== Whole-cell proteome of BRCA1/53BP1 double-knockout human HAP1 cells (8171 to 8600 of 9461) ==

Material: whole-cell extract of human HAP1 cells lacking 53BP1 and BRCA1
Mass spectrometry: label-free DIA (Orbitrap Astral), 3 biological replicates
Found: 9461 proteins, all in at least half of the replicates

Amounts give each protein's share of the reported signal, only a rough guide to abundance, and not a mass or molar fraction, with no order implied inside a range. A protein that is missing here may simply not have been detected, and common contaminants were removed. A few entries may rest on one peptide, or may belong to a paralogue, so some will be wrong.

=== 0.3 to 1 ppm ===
ACCS, 1-aminocyclopropane-1-carboxylate synthase-like protein 1
ACTR3B, Actin-related protein 3B
ACVR1, Activin receptor type-1
ACYP2, Acylphosphatase-2
ADGRV1, Adhesion G-protein coupled receptor V1
AFF2, AF4/FMR2 family member 2
AGGF1, Angiogenic factor with G patch and FHA domains 1
AGO3, Protein argonaute-3
AHR, Aryl hydrocarbon receptor
AKAP5, A-kinase anchor protein 5
ALDH1A3, Retinaldehyde dehydrogenase 3
ALG3, Dol-P-Man:Man(5)GlcNAc(2)-PP-Dol alpha-1,3-mannosyltransferase
AMN1, Protein AMN1 homolog
ANGEL1, Protein angel homolog 1
ANKLE1, Ankyrin repeat and LEM domain-containing protein 1
ANKRD12, Ankyrin repeat domain-containing protein 12
ANKRD13C, Ankyrin repeat domain-containing protein 13C
ANKRD39, Ankyrin repeat domain-containing protein 39
ANKS3, Ankyrin repeat and SAM domain-containing protein 3
ANO8, Anoctamin-8
ANTKMT, Adenine nucleotide translocase lysine N-methyltransferase
APOBEC3F, DNA dC->dU-editing enzyme APOBEC-3F
ARHGAP27, Rho GTPase-activating protein 27
ARHGAP39, Rho GTPase-activating protein 39
ARHGAP6, Rho GTPase-activating protein 6
ARHGEF5, Rho guanine nucleotide exchange factor 5
ARL13B, ADP-ribosylation factor-like protein 13B
ARNT2, Aryl hydrocarbon receptor nuclear translocator 2
ASIC1, Acid-sensing ion channel 1
ASPHD1, Aspartate beta-hydroxylase domain-containing protein 1
ATF2, Cyclic AMP-dependent transcription factor ATF-2
ATP5MC3, ATP synthase F(0) complex subunit C3, mitochondrial
ATP7B, Copper-transporting ATPase 2
ATPSCKMT, ATP synthase subunit C lysine N-methyltransferase
B3GALNT2, UDP-GalNAc:beta-1,3-N-acetylgalactosaminyltransferase 2
B4GALNT3, Beta-1,4-N-acetylgalactosaminyltransferase 3
B4GALT6, Beta-1,4-galactosyltransferase 6
B9D1, B9 domain-containing protein 1
BCDIN3D, RNA 5'-monophosphate methyltransferase
BEND4, BEN domain-containing protein 4
BLOC1S2, Biogenesis of lysosome-related organelles complex 1 subunit 2
BMP1, Bone morphogenetic protein 1
BORA, Protein aurora borealis
BRF2, Transcription factor IIIB 50 kDa subunit
C18orf32, UPF0729 protein C18orf32
C2orf76, UPF0538 protein C2orf76
C4orf33, UPF0462 protein C4orf33
CASKIN1, Caskin-1
CCDC71, Coiled-coil domain-containing protein 71
CCDC71L, Coiled-coil domain-containing protein 71L
CCDC92, Coiled-coil domain-containing protein 92
CCM2, Cerebral cavernous malformations 2 protein
CCNG1, Cyclin-G1
CCNQ, Cyclin-Q
CCPG1, Cell cycle progression protein 1
CD200, OX-2 membrane glycoprotein
CD302, CD302 antigen
CDC42BPG, Serine/threonine-protein kinase MRCK gamma
CDK14, Cyclin-dependent kinase 14
CDKN1C, Cyclin-dependent kinase inhibitor 1C
CDS1, Phosphatidate cytidylyltransferase 1
CEBPG, CCAAT/enhancer-binding protein gamma
CENATAC, Centrosomal AT-AC splicing factor
CEP152, Centrosomal protein of 152 kDa
CEP162, Centrosomal protein of 162 kDa
CEP290, Centrosomal protein of 290 kDa
CEP68, Centrosomal protein of 68 kDa
CEP95, Centrosomal protein of 95 kDa
CFAP418, Cilia- and flagella-associated protein 418
CHRDL1, Chordin-like protein 1
CHST12, Carbohydrate sulfotransferase 12
CHST7, Carbohydrate sulfotransferase 7
CIB1, Calcium and integrin-binding protein 1
CLCN2, Chloride channel protein 2
CLOCK, Circadian locomoter output cycles protein kaput
CLTCL1, Clathrin heavy chain 2
CNEP1R1, Nuclear envelope phosphatase-regulatory subunit 1
CNTNAP3, Contactin-associated protein-like 3
COL13A1, Collagen alpha-1(XIII) chain
COX11, Cytochrome c oxidase assembly protein COX11, mitochondrial
CPE, Carboxypeptidase E
CPQ, Carboxypeptidase Q
CPXM1, Probable carboxypeptidase X1
CRIP2, Cysteine-rich protein 2
CRYAA, Alpha-crystallin A chain
CSGALNACT2, Chondroitin sulfate N-acetylgalactosaminyltransferase 2
CYRIA, CYFIP-related Rac1 interactor A
DALRD3, DALR anticodon-binding domain-containing protein 3
DAPK1, Death-associated protein kinase 1
DBF4B, Protein DBF4 homolog B
DBP, D site-binding protein
DCUN1D3, DCN1-like protein 3
DEAF1, Deformed epidermal autoregulatory factor 1 homolog
DEDD, Death effector domain-containing protein
DET1, DET1 homolog
DGAT1, Diacylglycerol O-acyltransferase 1
DGCR2, Integral membrane protein DGCR2/IDD
DIXDC1, Dixin
DLC1, Rho GTPase-activating protein 7
DLX1, Homeobox protein DLX-1
DMTN, Dematin
DMWD, Dystrophia myotonica WD repeat-containing protein
DNAJC14, DnaJ homolog subfamily C member 14
DNAJC4, DnaJ homolog subfamily C member 4
DOC2A, Double C2-like domain-containing protein alpha
DPF3, Zinc finger protein DPF3
DRAM2, DNA damage-regulated autophagy modulator protein 2
EDEM1, ER degradation-enhancing alpha-mannosidase-like protein 1
EGFL7, Epidermal growth factor-like protein 7
EIF4EBP2, Eukaryotic translation initiation factor 4E-binding protein 2
ELF4, ETS-related transcription factor Elf-4
ELFN1, Protein ELFN1
ELOVL2, Very long chain fatty acid elongase 2
EN2, Homeobox protein engrailed-2
EPDR1, Mammalian ependymin-related protein 1
ERCC6L2, DNA excision repair protein ERCC-6-like 2
ERN1, Serine/threonine-protein kinase/endoribonuclease IRE1
FAM117A, Protein FAM117A
FAM124A, Protein FAM124A
FAM13A/FAM13B/FAM13C, Protein FAM13A
FAM185A, Protein FAM185A
FAM193B, Protein FAM193B
FAM219A, Protein FAM219A
FAM219B, Protein FAM219B
FAM83G, Protein FAM83G
FAM89B, Leucine repeat adapter protein 25
FANCF, Fanconi anemia group F protein
FBXL2, F-box/LRR-repeat protein 2
FBXL3, F-box/LRR-repeat protein 3
FBXL8, F-box/LRR-repeat protein 8
FCHO1, F-BAR domain only protein 1
FCHSD1, F-BAR and double SH3 domains protein 1
FLT4, Vascular endothelial growth factor receptor 3
FOXC1, Forkhead box protein C1
FOXD2, Forkhead box protein D2
FRAS1, Extracellular matrix organizing protein FRAS1
FXYD6, FXYD domain-containing ion transport regulator 6
GABRB3, Gamma-aminobutyric acid receptor subunit beta-3
GALNT16, Polypeptide N-acetylgalactosaminyltransferase 16
GANC, Neutral alpha-glucosidase C
GGT1/GGT3P, Glutathione hydrolase 1 proenzyme
GJC1, Gap junction gamma-1 protein
GLYCTK, Glycerate kinase
GNA14, Guanine nucleotide-binding protein subunit alpha-14
GPATCH3, G patch domain-containing protein 3
GPBP1L1, Vasculin-like protein 1
GRK3, G protein-coupled receptor kinase 3
HAGHL, Hydroxyacylglutathione hydrolase-like protein
HAPSTR1, HUWE1-associated protein modifying stress responses 1
HERPUD1, Homocysteine-responsive endoplasmic reticulum-resident ubiquitin-like domain member 1 protein
HERPUD2, Homocysteine-responsive endoplasmic reticulum-resident ubiquitin-like domain member 2 protein
HEXD, Hexosaminidase D
HGSNAT, Heparan-alpha-glucosaminide N-acetyltransferase
HHEX, Hematopoietically-expressed homeobox protein HHEX
HOXA1, Homeobox protein Hox-A1
HOXC8, Homeobox protein Hox-C8
HROB, Homologous recombination OB-fold protein
IFRD1, Interferon-related developmental regulator 1
IGFBPL1, Insulin-like growth factor-binding protein-like 1
IL10RB, Interleukin-10 receptor subunit beta
INIP, SOSS complex subunit C
INO80B, INO80 complex subunit B
INPP5J, Phosphatidylinositol 4,5-bisphosphate 5-phosphatase A
INSIG2, Insulin-induced gene 2 protein
ISL2, Insulin gene enhancer protein ISL-2
ITGB8, Integrin beta-8
JMJD7, Bifunctional peptidase and (3S)-lysyl hydroxylase JMJD7
JRK, Jerky protein homolog
KAT2B, Histone acetyltransferase KAT2B
KATNIP, Katanin-interacting protein
KBTBD7, Kelch repeat and BTB domain-containing protein 7
KCNMB4, Calcium-activated potassium channel subunit beta-4
KCTD8, BTB/POZ domain-containing protein KCTD8
KDM6B, Lysine-specific demethylase 6B
KIAA0513, Uncharacterized protein KIAA0513
KICS2, KICSTOR subunit 2
KISS1R, KiSS-1 receptor
KLF3, Krueppel-like factor 3
KLHDC8B, Kelch domain-containing protein 8B
KLHL26, Kelch-like protein 26
KLHL36, Kelch-like protein 36
KMT5A, N-lysine methyltransferase KMT5A
KMT5B, Histone-lysine N-methyltransferase KMT5B
KRTCAP2, Dolichyl-diphosphooligosaccharide--protein glycosyltransferase subunit KCP2
LARGE1, Xylosyl- and glucuronyltransferase LARGE1
LATS2, Serine/threonine-protein kinase LATS2
LBH, Protein LBH
LCORL, Ligand-dependent nuclear receptor corepressor-like protein
LENG9, Leukocyte receptor cluster member 9
LHX2/LHX9, LIM/homeobox protein Lhx2
LRP10, Low-density lipoprotein receptor-related protein 10
LRR1, Leucine-rich repeat protein 1
LYRM1, LYR motif-containing protein 1
LYZ, Lysozyme C
MAN1C1, Mannosyl-oligosaccharide 1,2-alpha-mannosidase IC
MAPK6, Mitogen-activated protein kinase 6
MARK4, MAP/microtubule affinity-regulating kinase 4
MAST3, Microtubule-associated serine/threonine-protein kinase 3
MBLAC1, Metallo-beta-lactamase domain-containing protein 1
MBTPS1, Membrane-bound transcription factor site-1 protease
MCM9, DNA helicase MCM9
MCOLN2, Mucolipin-2
MED29, Mediator of RNA polymerase II transcription subunit 29
MEGF8, Multiple epidermal growth factor-like domains protein 8
MEIS2, Homeobox protein Meis2
MERTK/AXL, Tyrosine-protein kinase Mer
METTL4, N(6)-adenine-specific methyltransferase METTL4
MFSD12, Major facilitator superfamily domain-containing protein 12
MGARP, Protein MGARP
MIB2, E3 ubiquitin-protein ligase MIB2
MID2, Probable E3 ubiquitin-protein ligase MID2
MINDY1, Ubiquitin carboxyl-terminal hydrolase MINDY-1
MLLT6, Protein AF-17
MMP15, Matrix metalloproteinase-15
MMP24, Matrix metalloproteinase-24
MOSPD1, Motile sperm domain-containing protein 1
MPPE1, Metallophosphoesterase 1
MRS2, Magnesium transporter MRS2 homolog, mitochondrial
MTRFR, Mitochondrial translation release factor in rescue
MYO15B, Unconventional myosin-XVB
MYSM1, Deubiquitinase MYSM1
NAALAD2, N-acetylated-alpha-linked acidic dipeptidase 2
NACC2, Nucleus accumbens-associated protein 2
NAPEPLD, N-acyl-phosphatidylethanolamine-hydrolyzing phospholipase D
NDFIP2, NEDD4 family-interacting protein 2
NEDD9, Enhancer of filamentation 1
NEIL3, Endonuclease 8-like 3
NFATC4, Nuclear factor of activated T-cells, cytoplasmic 4
NFE2L1, Endoplasmic reticulum membrane sensor NFE2L1
NFIX, Nuclear factor 1 X-type
NKX2-2/NKX2-3, Homeobox protein Nkx-2.2
NMNAT3, Nicotinamide/nicotinic acid mononucleotide adenylyltransferase 3
OLFML2A, Olfactomedin-like protein 2A
OLIG2, Oligodendrocyte transcription factor 2
ORAI1, Calcium release-activated calcium channel protein 1
P2RX4, P2X purinoceptor 4
PAQR7, Membrane progestin receptor alpha
PDZD4, PDZ domain-containing protein 4
PGAP1, GPI inositol-deacylase
PGBD1, PiggyBac transposable element-derived protein 1
PHLDB3, Pleckstrin homology-like domain family B member 3
PIGH, Phosphatidylinositol N-acetylglucosaminyltransferase subunit H
PLCB4, 1-phosphatidylinositol 4,5-bisphosphate phosphodiesterase beta-4
PLD1, Phospholipase D1
PLEKHG2, Pleckstrin homology domain-containing family G member 2
PLEKHJ1, Pleckstrin homology domain-containing family J member 1
PLEKHO1, Pleckstrin homology domain-containing family O member 1
PLK4, Serine/threonine-protein kinase PLK4
PLXNB1, Plexin-B1
PNMA6A, Paraneoplastic antigen-like protein 6A
PNMA8A, Paraneoplastic antigen-like protein 8A
PODXL2, Podocalyxin-like protein 2
PORCN, Protein-serine O-palmitoleoyltransferase porcupine
PPP6R1, Serine/threonine-protein phosphatase 6 regulatory subunit 1
PRADC1, Protease-associated domain-containing protein 1
PRKAG2, 5'-AMP-activated protein kinase subunit gamma-2
PRNP, Major prion protein
PROX1, Prospero homeobox protein 1
PRR14, Proline-rich protein 14
PSEN2, Presenilin-2
PTPDC1, Protein tyrosine phosphatase domain-containing protein 1
PUS7L, Pseudouridylate synthase PUS7L
PWWP2B, PWWP domain-containing protein 2B
R3HDM2, R3H domain-containing protein 2
RAB30, Ras-related protein Rab-30
RAB32, Ras-related protein Rab-32
RAD51D, DNA repair protein RAD51 homolog 4
RARA, Retinoic acid receptor alpha
RASAL1, RasGAP-activating-like protein 1
RASSF5, Ras association domain-containing protein 5
RASSF8, Ras association domain-containing protein 8
RBL2, Retinoblastoma-like protein 2
RECK, Reversion-inducing cysteine-rich protein with Kazal motifs
RESF1, Retroelement silencing factor 1
RET, Proto-oncogene tyrosine-protein kinase receptor Ret
REV3L, DNA polymerase zeta catalytic subunit
REXO5, RNA exonuclease 5
RGS12, Regulator of G-protein signaling 12
RGS19, Regulator of G-protein signaling 19
RHOBTB3, Rho-related BTB domain-containing protein 3
RHOQ, Rho-related GTP-binding protein RhoQ
RMDN2, Regulator of microtubule dynamics protein 2
RNF115, E3 ubiquitin-protein ligase RNF115
RNF166, E3 ubiquitin-protein ligase RNF166
RNF167, E3 ubiquitin-protein ligase RNF167
RNF187, E3 ubiquitin-protein ligase RNF187
RNF216, E3 ubiquitin-protein ligase RNF216
RNF26, E3 ubiquitin-protein ligase RNF26
RNF8, E3 ubiquitin-protein ligase RNF8
RNFT1, E3 ubiquitin-protein ligase RNFT1
RNPEPL1, Aminopeptidase RNPEPL1
RPS6KA6, Ribosomal protein S6 kinase alpha-6
RUNDC1, RUN domain-containing protein 1
RUSC1, AP-4 complex accessory subunit RUSC1
RWDD2A, RWD domain-containing protein 2A
RXYLT1, Ribitol-5-phosphate xylosyltransferase 1
SDHAF2, Succinate dehydrogenase assembly factor 2, mitochondrial
SERPINB8, Serpin B8
SESN1, Sestrin-1
SFMBT1, Scm-like with four MBT domains protein 1
SFMBT2, Scm-like with four MBT domains protein 2
SFXN3, Sideroflexin-3
SH2B1, SH2B adapter protein 1
SH2D5, SH2 domain-containing protein 5
SIAH1, E3 ubiquitin-protein ligase SIAH1
SIPA1L2, Signal-induced proliferation-associated 1-like protein 2
SLC16A2, Monocarboxylate transporter 8
SLC25A38, Mitochondrial glycine transporter
SLC26A2, Sulfate transporter
SLC27A6, Long-chain fatty acid transport protein 6
SLC35A5, UDP-sugar transporter protein SLC35A5
SLC43A3, Equilibrative nucleobase transporter 1
SLC46A1, Proton-coupled folate transporter
SLC47A1, Multidrug and toxin extrusion protein 1
SLC4A10, Sodium-driven chloride bicarbonate exchanger
SLC4A11, Solute carrier family 4 member 11
SLC67A1, Solute carrier family 67 member A1
SLC6A9, Sodium- and chloride-dependent glycine transporter 1
SLITRK5, SLIT and NTRK-like protein 5
SNX16, Sorting nexin-16
SNX25, Sorting nexin-25
SOBP, Sine oculis-binding protein homolog
SORBS1, Sorbin and SH3 domain-containing protein 1
SOS2, Son of sevenless homolog 2
SPATA2, Spermatogenesis-associated protein 2
SPHK1, Sphingosine kinase 1
SPPL2B, Signal peptide peptidase-like 2B
SPPL3, Signal peptide peptidase-like 3
SPRING1, SREBP regulating gene protein
SPRYD3, SPRY domain-containing protein 3
SS18L1, Calcium-responsive transactivator
SSH1, Protein phosphatase Slingshot homolog 1
ST3GAL5, Lactosylceramide alpha-2,3-sialyltransferase
STARD3, StAR-related lipid transfer protein 3
STARD4, StAR-related lipid transfer protein 4
STK17A, Serine/threonine-protein kinase 17A
STK17B, Serine/threonine-protein kinase 17B
STON2, Stonin-2
STRADB, STE20-related kinase adapter protein beta
SUGCT, Succinyl-CoA:glutarate CoA-transferase
SUMF1, Formylglycine-generating enzyme
SWI5, DNA repair protein SWI5 homolog
SYNGR3, Synaptogyrin-3
TAF4B, Transcription initiation factor TFIID subunit 4B
TAF9, Transcription initiation factor TFIID subunit 9
TANK, TRAF family member-associated NF-kappa-B activator
TBC1D8, TBC1 domain family member 8
TBCCD1, TBCC domain-containing protein 1
TBCK, TBC domain-containing protein kinase-like protein
TBX3, T-box transcription factor TBX3
TESK2, Dual specificity testis-specific protein kinase 2
TET3, Methylcytosine dioxygenase TET3
TEX9, Testis-expressed protein 9
TGM2, Protein-glutamine gamma-glutamyltransferase 2
THBS2, Thrombospondin-2
THEMIS2, Protein THEMIS2
TIGD2, Tigger transposable element-derived protein 2
TJP3, Tight junction protein ZO-3
TM2D1, TM2 domain-containing protein 1
TMCC1, Transmembrane and coiled-coil domains protein 1
TMEM102, Transmembrane protein 102
TMEM104, Transmembrane protein 104
TMEM120A, Transmembrane protein 120A
TMEM168, Transmembrane protein 168
TMEM18, Transmembrane protein 18
TMEM183A/TMEM183BP, Transmembrane protein 183A
TMEM186, Transmembrane protein 186
TMEM218, Transmembrane protein 218
TMEM38A, Trimeric intracellular cation channel type A
TMEM63A, Mechanosensitive cation channel TMEM63A
TMEM87B, Transmembrane protein 87B
TNFRSF11A, Tumor necrosis factor receptor superfamily member 11A
TOB2, Protein Tob2
TOX, Thymocyte selection-associated high mobility group box protein TOX
TPCN1, Two pore channel protein 1
TPGS2, Tubulin polyglutamylase complex subunit 2
TPM2, Tropomyosin beta chain
TRAK1, Trafficking kinesin-binding protein 1
TRAPPC14, Trafficking protein particle complex subunit 14
TRAPPC6A, Trafficking protein particle complex subunit 6A
TSHZ3, Teashirt homolog 3
TSPAN15, Tetraspanin-15
TSPYL2, Testis-specific Y-encoded-like protein 2
TTC31, Tetratricopeptide repeat protein 31
TTC9, Tetratricopeptide repeat protein 9A
TTLL5, Tubulin polyglutamylase TTLL5
TUBD1, Tubulin delta chain
TULP3, Tubby-related protein 3
UBE2W, Ubiquitin-conjugating enzyme E2 W
UHMK1, Serine/threonine-protein kinase Kist
VASH2, Tubulinyl-Tyr carboxypeptidase 2
VPS37D, Vacuolar protein sorting-associated protein 37D
VWA5A, von Willebrand factor A domain-containing protein 5A
WIPF1, WAS/WASL-interacting protein family member 1
WT1, Wilms tumor protein
WWP1, NEDD4-like E3 ubiquitin-protein ligase WWP1
XRCC2, DNA repair protein XRCC2
ZBTB17, Zinc finger and BTB domain-containing protein 17
ZBTB4, Zinc finger and BTB domain-containing protein 4
ZBTB7B, Zinc finger and BTB domain-containing protein 7B
ZCCHC14, Zinc finger CCHC domain-containing protein 14
ZDHHC4, Palmitoyltransferase ZDHHC4
ZDHHC6, Palmitoyltransferase ZDHHC6
ZFP36L1, mRNA decay activator protein ZFP36L1
ZFP62, Zinc finger protein 62 homolog
ZFTA, Zinc finger translocation-associated protein
ZFYVE9, Zinc finger FYVE domain-containing protein 9
ZGRF1, 5'-3' DNA helicase ZGRF1
ZKSCAN4, Zinc finger protein with KRAB and SCAN domains 4
ZMAT5, Zinc finger matrin-type protein 5
ZMYM5, Zinc finger MYM-type protein 5
ZNF100, Zinc finger protein 100
ZNF146, Zinc finger protein OZF
ZNF182, Zinc finger protein 182
ZNF250, Zinc finger protein 250
ZNF275, Zinc finger protein 275
ZNF3, Zinc finger protein 3
ZNF319, Zinc finger protein 319
ZNF391, Zinc finger protein 391
ZNF398, Zinc finger protein 398
ZNF496, Zinc finger protein 496
ZNF511, Zinc finger protein 511
ZNF670, Zinc finger protein 670
ZNF691, Zinc finger protein 691
ZNF77, Zinc finger protein 77
ZNF813/ZNF845/ZNF761/…, Zinc finger protein 813
ZNF827, Zinc finger protein 827
ZRANB1, Ubiquitin thioesterase ZRANB1
ZSCAN21, Zinc finger and SCAN domain-containing protein 21
ZSWIM3, Zinc finger SWIM domain-containing protein 3